# BT_p548204 (SprT-like domain-containing protein) in Bacteroides thetaiotaomicron

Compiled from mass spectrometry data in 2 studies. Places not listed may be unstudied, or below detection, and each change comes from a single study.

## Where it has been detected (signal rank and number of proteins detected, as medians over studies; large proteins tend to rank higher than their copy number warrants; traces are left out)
  cultured cells (Bacteroides thetaiotaomicron with Agathobacter rectalis) [no. 790 of 2000 (1 study)]
  cultured cells [no. 1400 of 2100 (2 studies, 1200 to 1500)]

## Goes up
  co-culture with Agathobacter rectalis vs mono-culture [Bacteroides thetaiotaomicron grown anaerobically in mGAM medium]: 2.2-fold (n=4)